## Heart lipid changes after transverse aortic constriction in wild-type mice

Transverse aortic constriction narrows the aortic arch and forces the left ventricle to work against high pressure, leading to hypertrophy and eventually heart failure. Male mice carrying a floxed Pla2g6 gene without Cre, and therefore wild type for iPLA2β, received either constriction or a sham operation, and whole hearts were profiled by untargeted negative-ion lipidomics.

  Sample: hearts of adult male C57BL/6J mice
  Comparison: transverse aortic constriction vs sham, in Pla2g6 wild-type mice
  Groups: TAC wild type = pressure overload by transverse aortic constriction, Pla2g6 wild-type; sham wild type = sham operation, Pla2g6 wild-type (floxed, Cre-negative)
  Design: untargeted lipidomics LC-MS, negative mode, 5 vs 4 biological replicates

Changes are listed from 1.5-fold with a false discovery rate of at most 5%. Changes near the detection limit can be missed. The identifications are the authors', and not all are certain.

Of 215 compounds tested, 17 were higher and 17 lower in “TAC wild type” than in “sham wild type”.

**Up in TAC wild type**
  PS 16:0_22:6	2.7×, 5/5 agree
  PI 18:0_18:1	2.3×, 5/5 agree
  PC 16:0_16:1	2.3×, 5/5 agree
  PG 16:0_16:0	2.3×, 5/5 agree
  SM 18:1;O2/24:2	2×, 5/5 agree
  PS 18:1_22:6	1.9×, 5/5 agree
  PE 16:0_18:1	1.9×, 5/5 agree
  PC 16:1_18:2	1.8×, 5/5 agree
  PG 18:1_18:2	1.8×, 5/5 agree
  BMP 22:6_22:6	1.8×, 5/5 agree
  PS 16:0_22:5	1.7×, 4/4 agree
  PG 16:0_18:0	1.7×, 4/4 agree
  BMP 18:1_18:2	1.7×, 5/5 agree
  PC 18:1_18:2	1.6×, 5/5 agree
  PG 18:2_18:2	1.6×, 5/5 agree
  SM 18:1;O2/16:0	1.6×, 5/5 agree
  PE 18:0_22:1	1.5×, 3/3 agree

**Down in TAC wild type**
  FA 20:3	2.7×, 5/5 agree
  FA 22:5	2.6×, 5/5 agree
  FA 22:6	2×, 5/5 agree
  FA 20:1	2×, 5/5 agree
  FA 20:5	1.9×, 5/5 agree
  LPC 22:6	1.9×, 5/5 agree
  FA 20:0	1.8×, 5/5 agree
  LPE 19:0	1.8×, 5/5 agree
  LPI 20:4	1.7×, 5/5 agree
  Cer 18:1;O2/22:0	1.7×, 5/5 agree
  LPC 17:0	1.6×, 5/5 agree
  LPI 20:3	1.6×, 4/4 agree
  Cer 18:2;O2/20:0	1.6×, 5/5 agree
  FA 20:2	1.6×, 5/5 agree
  Cer 39:1;O2	1.6×, 5/5 agree
  PI 19:0_20:4	1.5×, 5/5 agree
  Cer 18:2;O2/22:0	1.5×, 5/5 agree

Polyunsaturated free fatty acids (20:3, 22:5, 22:6, 20:5) and several ceramides are lower after constriction, while various phosphatidylserine, phosphatidylglycerol and bis(monoacylglycero)phosphate species are higher. Whole hearts include blood and non-muscle cells, and hypertrophy and fibrosis shift tissue composition, which may contribute.